## Rpap2, Putative RNA polymerase II subunit B1 CTD phosphatase Rpap2, Mus musculus

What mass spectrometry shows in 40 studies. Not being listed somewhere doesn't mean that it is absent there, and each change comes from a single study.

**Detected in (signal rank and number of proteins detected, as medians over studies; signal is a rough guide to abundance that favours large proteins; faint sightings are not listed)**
  mini-oocytes; #1700 of 6000 (1 study)
  NIH-3T3 cells; #2300 of 6200 (2 studies, 380 to 4100)
  CD4+ T cells; #2700 of 7500 (2 studies, 800 to 4500)
  full-grown oocytes; #2200 of 4200 (1 study)
  CGR8 cells; #3000 of 6000 (1 study)
  E0771 cells; #3400 of 6000 (1 study)
  B cells; #4000 of 7500 (1 study)
  embryonic stem cells; #3800 of 6400 (7 studies, 2700 to 4800)
  lung fibroblasts; #4000 of 7100 (1 study)
  spermatogonia; #4200 of 7300 (1 study)
  blood progenitor cells; #4500 of 8300 (1 study)
  lung adenocarcinoma cells; #3700 of 5500 (1 study)
  ML-1 cells; #4300 of 7000 (1 study)
  embryonic fibroblasts; #4300 of 6700 (3 studies, 1400 to 4500)
  CD8+ T cells; #4500 of 7100 (5 studies, 2200 to 4800)
  podocytes; #4700 of 7400 (1 study)
  pluripotent stem cells; #4800 of 7000 (1 study)
  colon; #5400 of 8800 (1 study)
  hepatoma cells; #5400 of 8600 (1 study)
  Hepa 1-6 cells; #5200 of 7800 (1 study)
  IMG microglial cells; #5600 of 8300 (1 study)
  cortical neurons; #5900 of 8600 (1 study)
  glomeruli; #6600 of 9700 (1 study)

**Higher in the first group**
  primary B cells from mouse lymph nodes; activated vs naive: quantified only in Activated control (n=3)
  CD19+ B cells sorted from lymph nodes of adult C57BL/6 mice; LPS and IL-4 (24 h) vs naive: 2.8-fold (n=3)
  CD8+ T cells from wild-type mice; CD3/CD28 stimulation for 48 h vs not stimulated, Foxk1 knockout: 1.9-fold (n=4)
  immortalized mouse macrophages (wild type); LPS (6 h) vs untreated: 3.2-fold (n=3)
  livers of adult female mice after 24 h fasting; hepatocyte Tsc1 knockout with RagA GTP vs wild type: 1.4-fold (n=4)
  oocyte-like cells (mini-oocytes) induced in culture from mouse embryonic stem cells vs fully grown oocytes collected from ovaries of mice; 4F mini-oocytes (day 21) vs in vivo fully grown oocytes: 2.2-fold (n=3)
  oocyte-like cells (mini-oocytes) induced in culture from mouse embryonic stem cells vs fully grown oocytes collected from ovaries of mice; 8F mini-oocytes (day 21) vs in vivo fully grown oocytes: 2-fold (n=3)
  sorted male germ cells from mouse testis; round spermatids vs late diplotene spermatocytes: 9.2-fold (n=3)
  sorted male germ cells from mouse testis; zygotene vs leptotene spermatocytes: 2-fold (n=3)

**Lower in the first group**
  primary B cells from mouse lymph nodes, activated in culture; rapamycin vs no rapamycin, both with anti-IgM + anti-CD40 + IL-4: 2.7-fold (n=3)
  primary B cells from mouse lymph nodes; MYCi361 vs untreated, both activated: 2.1-fold (n=3)
  mouse embryonic fibroblasts and early iPSC colonies during reprogramming with Yamanaka factors; CYLD-deficient vs wild-type, day 3 of reprogramming: 1.7-fold (n=3)
  mouse EPP2 pancreatic cancer cells with doxycycline-induced Cas9; Elp3 knockout vs control, both with 50 nM rapamycin: 1.6-fold (n=5)
  quiescent primary lung fibroblasts from mice, grown to confluence in culture; 32 °C vs 37 °C, both in 350 mOsm/l medium: 1.3-fold (n=2)
  sorted male germ cells from mouse testis; early pachytene vs zygotene spermatocytes: 1.8-fold (n=3)

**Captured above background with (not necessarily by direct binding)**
  immunoprecipitates from mouse DPY30-mAID embryonic stem cells; anti-RNAPII pull-down vs IgG control, DMSO-treated cells: 21-fold (n=3)
  immunoprecipitates from mouse DPY30-mAID embryonic stem cells; anti-RNAPII pull-down vs IgG control, auxin-treated cells (8 h): 28-fold (n=3)

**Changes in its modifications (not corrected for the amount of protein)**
  S217 phosphorylation (Q8VC34): mouse NIH3T3 cell clones stably expressing human Erk1; day 3 vs day 1 after plating, Erk1 R84H: 2.6-fold higher (n=3)